## Homo sapiens INTS13 – Integrator complex subunit 13 (entries 1 to 252 of 504)

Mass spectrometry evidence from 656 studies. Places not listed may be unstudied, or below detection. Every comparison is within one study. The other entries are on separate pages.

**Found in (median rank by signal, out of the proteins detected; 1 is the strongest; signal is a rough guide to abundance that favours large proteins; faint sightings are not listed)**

  EBC-1 cells; rank 410 of 7100 (1 study)
  K029A cells; rank 680 of 6600 (1 study)
  SK-MEL-28 cells; rank 1400 of 11000 (1 study)
  JJN-3 cells; rank 1300 of 8400 (1 study)
  SNU-C5 cells (Homo sapiens with Escherichia coli); rank 1400 of 9100 (1 study)
  OCI-Ly1 cells; rank 1400 of 7900 (1 study)
  trophectoderm-like cells; rank 1400 of 8600 (1 study)
  cervical squamous cell carcinoma cells; rank 1300 of 6300 (1 study)
  Panc 10.05 cells; rank 1200 of 5500 (1 study)
  SNU-C5 cells; rank 1500 of 8000 (1 study)
  KBM-7 cells; rank 1400 of 7500 (1 study)
  embryoid bodies; rank 1400 of 7200 (1 study)
  Hs 578T cells; rank 1300 of 5500 (1 study)
  soleus muscle; rank 1300 of 5800 (1 study)
  LS1034 cells; rank 1600 of 7900 (1 study)
  MDA-MB-231-LM2 cells; rank 1400 of 5600 (1 study)
  RC-K8 cells; rank 1600 of 7800 (1 study)
  Flp-In T-REx 293 cells; rank 1700 of 8300 (1 study)
  THP-1 macrophages (Homo sapiens with Vaccinia virus); rank 1600 of 7200 (1 study)
  U1 cells (Homo sapiens with Human immunodeficiency virus 1); rank 1500 of 6400 (1 study)
  SK-BR-3 cells; rank 1500 of 5600 (1 study)
  SW620 cells; rank 1700 of 6700 (4 studies, 1400 to 3000)
  T-ALL cells; rank 1400 of 4800 (2 studies, 1400 to 1500)
  bone marrow plasma cells; rank 1600 of 5900 (1 study)
  cancer cell lines; rank 1700 of 6900 (2 studies, 1600 to 1900)
  MEL202 R625G-DEG cells; rank 1800 of 7900 (1 study)
  myotubes; rank 1400 of 4800 (1 study)
  B cells; rank 1500 of 4900 (2 studies, 1400 to 1500)
  SEM cells; rank 1900 of 8100 (1 study)
  SNU-423 cells; rank 1700 of 6600 (1 study)
  tumor pericytes; rank 1600 of 5600 (1 study)
  KURAMOCHI cells; rank 1500 of 5100 (1 study)
  bladder cancer cell lines; rank 1500 of 4900 (1 study)
  AML cells; rank 1700 of 5700 (3 studies, 700 to 2400)
  HT-1080 cells; rank 2000 of 8500 (2 studies, 1900 to 2200)
  CD34+ hematopoietic stem/progenitor cells; rank 1900 of 7000 (1 study)
  NT2-D1 cells; rank 1600 of 4800 (1 study)
  colon cancer cells; rank 1800 of 6100 (1 study)
  fibroblasts (Homo sapiens with Human betaherpesvirus 5); rank 1900 of 6900 (1 study)
  lymphoma cell lines; rank 2200 of 9100 (1 study)
  PL-21 cells; rank 1700 of 5700 (1 study)
  iPSC-derived neuronal cells; rank 2000 of 7600 (1 study)
  HaCaT cells (Homo sapiens with Human alphaherpesvirus 1); rank 1800 of 5800 (1 study)
  RKO cells; rank 2000 of 7000 (5 studies, 1300 to 3600)
  HaCaT cells; rank 2100 of 8400 (3 studies, 1800 to 3000)
  osteosarcoma cells; rank 2000 of 7100 (1 study)
  ME-1 cells; rank 1800 of 5800 (1 study)
  LM2 cells; rank 2000 of 7400 (1 study)
  NCI-H929 cells; rank 2200 of 8500 (1 study)
  A549-hACE2 cells (Homo sapiens with Severe acute respiratory syndrome coronavirus 2); rank 2000 of 6700 (1 study)
  A549-hACE2 cells; rank 2000 of 6700 (1 study)
  EA.hy926 cells; rank 2200 of 7900 (2 studies, 1800 to 2500)
  1321N1 cells; rank 2500 of 11000 (1 study)
  PSN1 cells; rank 2300 of 8900 (1 study)
  NALM-6 cells; rank 2200 of 8100 (1 study)
  CD4+ T cells; rank 2200 of 7700 (2 studies, 2000 to 2300)
  Hep3B2.1-7 cells; rank 2000 of 6600 (1 study)
  BxPC-3 cells; rank 1400 of 3400 (2 studies)
  SET-2 cells; rank 1900 of 5900 (1 study)
  RS4;11 cells; rank 1900 of 5800 (1 study)
  NB4 cells; rank 1800 of 4900 (2 studies, 1700 to 1800)
  NCI-H1568 cells; rank 2100 of 7200 (1 study)
  brown adipocytes; rank 1400 of 3100 (1 study)
  blood neutrophils; rank 1700 of 4500 (2 studies, 77 to 3300)
  OPM-2 cells; rank 2300 of 8100 (1 study)
  SU.86.86 cells; rank 2300 of 7900 (1 study)
  Ishikawa cells; rank 2100 of 6800 (1 study)
  RPMI-8226 cells; rank 2000 of 6200 (2 studies, 1700 to 2400)
  KG-1 cells; rank 2000 of 6000 (1 study)
  ARPE-19 cells; rank 2400 of 8300 (1 study)
  HEL92.1.7 cells; rank 2000 of 5800 (1 study)
  cultured cancer cells; rank 2400 of 8300 (1 study)
  KM12 cells; rank 2000 of 5500 (2 studies, 1700 to 2300)
  A549 cells (Homo sapiens with Human adenovirus C serotype 5); rank 2000 of 5600 (1 study)
  N/TERT-1 keratinocytes; rank 2200 of 6900 (1 study)
  SW1990 cells; rank 2200 of 7000 (1 study)
  T2 cells; rank 1800 of 4700 (1 study)
  CD4+CCR6+ T cells; rank 1900 of 5000 (1 study)
  Merkel cell carcinoma xenograft tumor (Homo sapiens with Mus musculus); rank 2800 of 11000 (1 study)
  SW480 cells; rank 2300 of 6900 (7 studies, 980 to 3000)
  TEX cells; rank 2300 of 6800 (1 study)
  U937 cells; rank 2000 of 5400 (6 studies, 1400 to 2200)
  olfactory neuroepithelial cells; rank 1500 of 2900 (1 study)
  LP-1 cells; rank 2500 of 8100 (1 study)
  MM.1S cells; rank 2100 of 5900 (7 studies, 1400 to 3200)
  MIA PaCa-2 cells; rank 2200 of 6100 (8 studies, middle half 2000 to 3000)
  ML-2 cells; rank 2100 of 5800 (1 study)
  NCI-H23 cells; rank 2200 of 6100 (2 studies, 2100 to 2300)
  MOLT-4 cells; rank 2000 of 5000 (1 study)
  UT-7 cells; rank 2100 of 5900 (1 study)
  SD-1 cells; rank 2100 of 5700 (1 study)
  KYSE-270 cells; rank 2600 of 8300 (1 study)
  NIH:OVCAR-3 cells; rank 2000 of 4900 (1 study)
  fibroblasts; rank 2400 of 7300 (3 studies, 2200 to 2500)
  giant cell tumor of bone cells; rank 2400 of 7000 (1 study)
  fibroblasts (Homo sapiens with Murine respirovirus); rank 2400 of 7300 (1 study)
  A549 cells (Homo sapiens with Simian adenovirus Y25 with Severe acute respiratory syndrome coronavirus 2); rank 2300 of 6400 (1 study)
  OCI-AML2 cells; rank 2100 of 5200 (2 studies, 1800 to 2400)
  KM12L4a cells; rank 2100 of 5600 (1 study)
  HT-29 cells; rank 2500 of 7500 (5 studies, 1000 to 3800)
  HLE-B3 cells; rank 2000 of 4600 (1 study)
  LS180 cells; rank 3000 of 11000 (1 study)
  iPSC-derived neural cells; rank 2600 of 8300 (1 study)
  BT-549 cells; rank 2400 of 7000 (3 studies, 2100 to 2700)
  head and neck squamous cell carcinoma tumor; rank 2800 of 9200 (1 study)
  KG-1a cells; rank 2300 of 6000 (1 study)
  PANC-1 and stellate cell co-culture; rank 1300 of 2000 (1 study)
  HFFF2 cells; rank 2400 of 6700 (1 study)
  HL-60 cells; rank 2200 of 5500 (4 studies, 1300 to 2500)
  MOLM-13 cells; rank 2300 of 5800 (3 studies, 2200 to 3000)
  MUTZ-3 cells; rank 1900 of 4200 (1 study)
  Jurkat cells; rank 2400 of 6500 (14 studies, middle half 2100 to 2800)
  NB1 cells; rank 2700 of 8300 (2 studies, 1900 to 3600)
  mobilized peripheral blood CD34+ cells; rank 2700 of 8300 (1 study)
  A-498 cells; rank 2600 of 7400 (1 study)
  leukemic stem/progenitor cells; rank 2700 of 7800 (1 study)
  SK-N-BE(2) cells (Homo sapiens with Human alphaherpesvirus 3); rank 2200 of 5600 (1 study)
  SIG-M5 cells; rank 2300 of 5800 (1 study)
  foreskin fibroblasts; rank 2600 of 7200 (1 study)
  AsPC-1 cells; rank 2500 of 6700 (1 study)
  EOL-1 cells; rank 2300 of 5900 (1 study)
  SCaBER cells; rank 2200 of 5400 (1 study)
  peripheral blood leukocytes; rank 2000 of 4100 (1 study)
  Ramos cells; rank 2500 of 6600 (3 studies, 1900 to 3600)
  kidney tubular epithelial cells; rank 2900 of 9200 (1 study)
  JeKo-1 cells; rank 2300 of 5500 (1 study)
  imBMEP-A cells; rank 1800 of 3500 (1 study)
  Ewing sarcoma cells; rank 2600 of 7300 (1 study)
  A431 cells; rank 2800 of 8000 (2 studies, 1600 to 3900)
  OVCAR-3 cells; rank 2900 of 8700 (2 studies, 2700 to 3000)
  induced pluripotent stem cells; rank 2700 of 7800 (12 studies, middle half 2400 to 3400)
  SW1463 cells; rank 2900 of 8600 (1 study)
  HFFF2 cells (Homo sapiens with Human betaherpesvirus 5); rank 2600 of 6800 (1 study)
  HFFF-TERT fibroblasts (Homo sapiens with Human betaherpesvirus 5); rank 2600 of 7000 (2 studies, 2400 to 2800)
  mammary epithelial and breast cancer cell lines; rank 2000 of 4300 (1 study)
  SH-SY5Y cells; rank 2700 of 7500 (11 studies, middle half 2400 to 3100)
  H9 embryonic stem cells; rank 2100 of 4600 (1 study)
  293T cells (Homo sapiens with Severe acute respiratory syndrome coronavirus 2); rank 2700 of 7600 (1 study)
  MM6 cells; rank 2400 of 5900 (1 study)
  293T cells; rank 2700 of 7600 (1 study)
  iPSC-derived astrocytes (Homo sapiens with JC polyomavirus); rank 2700 of 7600 (1 study)
  BJ-5ta cells; rank 2500 of 6400 (1 study)
  SiHa cells (Homo sapiens with Human papillomavirus type 16); rank 2000 of 3900 (1 study)
  MCF-7 cells; rank 2600 of 6500 (18 studies, middle half 2300 to 3000)
  QBI-293 cells; rank 2700 of 7000 (1 study)
  LNCaP AI cells; rank 2600 of 6700 (1 study)
  PANC-1 cells; rank 2700 of 7200 (4 studies, 2200 to 3600)
  BT-20 cells; rank 2900 of 8100 (1 study)
  OECM-1 cells; rank 2600 of 6700 (1 study)
  peripheral blood leukemia cells; rank 2400 of 5600 (3 studies, 2200 to 2700)
  HEK293T cells; rank 2500 of 6200 (31 studies, middle half 2300 to 3100)
  OCI-AML5 cells; rank 2500 of 5900 (1 study)
  BT-474 cells; rank 2500 of 5800 (4 studies, 1100 to 2900)
  THP-1 macrophages; rank 2400 of 5500 (4 studies, 1800 to 3300)
  memory T cells; rank 2400 of 5500 (1 study)
  KM12C cells; rank 2700 of 6800 (1 study)
  SKM-1 cells; rank 2500 of 6000 (1 study)
  iPSC-derived neurons; rank 2900 of 8100 (3 studies, 2100 to 5100)
  embryonic stem cells; rank 2800 of 7200 (5 studies, 1700 to 3700)
  K562 cells; rank 2600 of 6200 (20 studies, middle half 2100 to 2900)
  LX-2 cells; rank 2800 of 7300 (2 studies)
  iPSC-derived cardioids; rank 2200 of 4600 (1 study)
  PLB-985 cells; rank 2500 of 5900 (1 study)
  DLD-1 cells; rank 2700 of 6600 (5 studies, 1500 to 4600)
  Kasumi-1 cells; rank 2100 of 4200 (3 studies, 2000 to 2200)
  THP-1 cells; rank 2600 of 6100 (9 studies, middle half 2100 to 3000)
  midbrain organoids; rank 2600 of 6300 (1 study)
  RD cells; rank 2900 of 7700 (2 studies, 2700 to 3100)
  SUM159PT cells; rank 2500 of 5600 (5 studies, 1200 to 3500)
  T47D cells; rank 2500 of 5700 (4 studies, 1200 to 3500)
  glioblastoma cells; rank 3100 of 8700 (2 studies, 2400 to 3800)
  451Lu cells; rank 2100 of 4000 (1 study)
  HPAC cells; rank 2600 of 6100 (1 study)
  lentoid bodies; rank 3100 of 8700 (1 study)
  HEK293 cells; rank 2800 of 7100 (31 studies, middle half 2500 to 3400)
  Mono-Mac-6 cells; rank 2600 of 6000 (1 study)
  gastric cancer cell lines; rank 2900 of 7500 (1 study)
  SK-N-BE(2) cells; rank 2700 of 6600 (2 studies, 2100 to 3300)
  SaOS-2 cells; rank 2800 of 7000 (1 study)
  Caco-2 cells; rank 2800 of 6800 (3 studies, 730 to 3000)
  U2OS cells; rank 2600 of 5900 (16 studies, middle half 1800 to 3000)
  Huh7 cells (Homo sapiens with MERS coronavirus); rank 2800 of 6900 (1 study)
  peripheral blood AML blasts; rank 2500 of 5500 (1 study)
  Huh7 cells; rank 2900 of 7500 (8 studies, middle half 2600 to 3800)
  Mast97 cells; rank 3200 of 8700 (1 study)
  iPSC-derived cardiac cells; rank 2800 of 6800 (1 study)
  MD55A3 cells; rank 3000 of 7700 (1 study)
  A673 cells; rank 2600 of 5900 (2 studies, 1800 to 3400)
  HCT116 cells; rank 2800 of 6700 (18 studies, middle half 2400 to 3300)
  D283 Med cells; rank 3300 of 9600 (1 study)
  OVCAR-8 cells; rank 2700 of 6300 (2 studies, 2200 to 3200)
  KM12SM cells; rank 2800 of 6700 (1 study)
  HFFF-TERT fibroblasts; rank 2800 of 6900 (2 studies, 2100 to 3500)
  Flp-In 293 cells; rank 3000 of 7700 (1 study)
  A2780 cells; rank 2900 of 7300 (3 studies, 2700 to 3800)
  pancreatic neuroendocrine neoplasm; rank 2900 of 7000 (1 study)
  MCF10A cells; rank 2900 of 7200 (5 studies, 1100 to 3700)
  TIG-3 cells; rank 2800 of 6700 (1 study)
  AML blasts; rank 2600 of 5800 (2 studies, 2600 to 2700)
  Burkitt lymphoma tumor; rank 2400 of 4900 (1 study)
  CD8+ CAR-T cells; rank 2800 of 6400 (1 study)
  urothelial cells (Homo sapiens with BK polyomavirus); rank 3000 of 7500 (1 study)
  UM-UC-3 cells; rank 2500 of 5200 (1 study)
  HFFF-TERT fibroblasts (Homo sapiens with Vaccinia virus); rank 2900 of 6900 (2 studies, 2100 to 3700)
  osteoblasts; rank 2900 of 7100 (1 study)
  MFM223 and MDA-MB-231 cells; rank 2900 of 6900 (1 study)
  A549 cells; rank 2800 of 6500 (19 studies, middle half 2500 to 3000)
  IGROV1 cells; rank 2500 of 5200 (1 study)
  umbilical vein endothelial cells; rank 2700 of 5900 (3 studies, 2300 to 4000)
  HD-MB03 cells; rank 2300 of 4300 (2 studies, 2100 to 2500)
  mesenchymal stem cells; rank 2900 of 6900 (2 studies)
  CD4+ CAR-T cells; rank 2500 of 5100 (1 study)
  RH36 cells; rank 2300 of 4300 (1 study)
  urothelial cells; rank 3100 of 7500 (1 study)
  diffuse intrinsic pontine glioma cells; rank 1800 of 2600 (1 study)
  ovarian clear cell carcinoma cells; rank 2800 of 6100 (1 study)
  naive T cells; rank 2600 of 5400 (1 study)
  KCNR cells; rank 3300 of 8700 (1 study)
  cancer-associated fibroblasts; rank 2900 of 6700 (2 studies, 2700 to 3100)
  HEK293A cells; rank 2400 of 4400 (1 study)
  acute myeloid leukemia cells; rank 2300 of 4300 (1 study)
  bone marrow mesenchymal stem cells; rank 2700 of 5500 (2 studies, 2600 to 2700)
  GSC456 glioblastoma stem cells; rank 3000 of 7000 (1 study)
  MelJuSo cells; rank 2900 of 6700 (1 study)
  colorectal cancer organoids; rank 2900 of 6300 (2 studies, 2600 to 3100)
  AGS cells; rank 2600 of 5300 (3 studies, 2600 to 4000)
  T cells; rank 2400 of 4400 (3 studies, 2200 to 2600)
  iPSC-derived endothelial cells; rank 3000 of 6700 (1 study)
  keratinocytes; rank 2500 of 4600 (2 studies, 2200 to 2700)
  iPS cells; rank 3100 of 7100 (2 studies, 2800 to 3300)
  Huh7 cells (Homo sapiens with SARS coronavirus); rank 2900 of 6500 (1 study)
  HCT-15 cells; rank 2700 of 5400 (1 study)
  MAST109 cells; rank 3400 of 8700 (1 study)
  VL-17A cells; rank 2900 of 6100 (1 study)
  EGI-1 cells; rank 2800 of 5800 (1 study)
  A549-ACE2 cells (Homo sapiens with Severe acute respiratory syndrome coronavirus 2); rank 2800 of 5700 (2 studies, 2600 to 3000)
  cultured breast cell line; rank 3100 of 6900 (1 study)
  Calu-3 cells (Homo sapiens with Severe acute respiratory syndrome coronavirus 2); rank 3200 of 7400 (3 studies, 2800 to 4800)
  H4 cells; rank 2600 of 5100 (1 study)
  SW480 and SW620 cells; rank 2200 of 3700 (1 study)
  astrocytes (Homo sapiens with Human immunodeficiency virus 1 with Severe acute respiratory syndrome coronavirus 2); rank 2800 of 5600 (1 study)
  T-REx-293 cells; rank 3100 of 7100 (2 studies, 2000 to 4300)
  induced hepatocytes; rank 2800 of 5900 (1 study)
  ES-2 cells; rank 2600 of 4800 (1 study)
  GAMG cells; rank 3100 of 7000 (2 studies, 2600 to 3600)
  HCCLM3 cells; rank 2800 of 5800 (1 study)
  prostate cancer cells; rank 3400 of 8400 (2 studies, 3100 to 3700)
  H1299 cells; rank 3200 of 7300 (3 studies, 2500 to 4900)
  A375 cells; rank 2900 of 6100 (11 studies, middle half 2600 to 3300)
  Huh7 cells (Homo sapiens with Severe acute respiratory syndrome coronavirus 2); rank 2900 of 5900 (2 studies)
  2-cell embryo; rank 2900 of 6100 (1 study)
  astrocytes; rank 2800 of 5600 (1 study)